**PP_0318 DUF904 domain-containing protein in Pseudomonas putida**

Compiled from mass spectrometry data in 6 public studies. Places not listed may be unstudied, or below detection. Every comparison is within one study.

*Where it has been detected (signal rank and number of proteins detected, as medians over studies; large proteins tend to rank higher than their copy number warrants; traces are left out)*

cultured cells	no. 1400 of 2100 (4 studies, 1200 to 1500)

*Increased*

genome-reduced Pseudomonas putida KT2440 SEM1.4 cells grown on acetate minimal medium; acetate-evolved clone vs parental strain, both grown in 100 mM acetate: 2.7× (n=4)

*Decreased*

Pseudomonas putida KT2440 strain HGL0496 cultured in M9 glucose medium; isoprenol vs no isoprenol: 5.6× (n=3)
Pseudomonas putida KT2440 strain HGL0500 cultured in M9 glucose medium; isoprenol vs no isoprenol: 4.8× (n=3)
Pseudomonas putida KT2440 engineered strain 2595; 24 h vs 8 h in deepwell plates: quantified only in deepwell 8 h (n=3)
Pseudomonas putida KT2440 engineered strain 2595; 48 h vs 8 h in deepwell plates: quantified only in deepwell 8 h (n=3)
Pseudomonas putida KT2440 engineered strain 2595; 48 h vs 8 h in tubes: quantified only in tube 8 h (n=3)
Pseudomonas putida KT2440 isoprenol-producing CRISPRi strains; CRISPRi of PP_0812, PP_0815 vs control strain: 2.7× (n=3)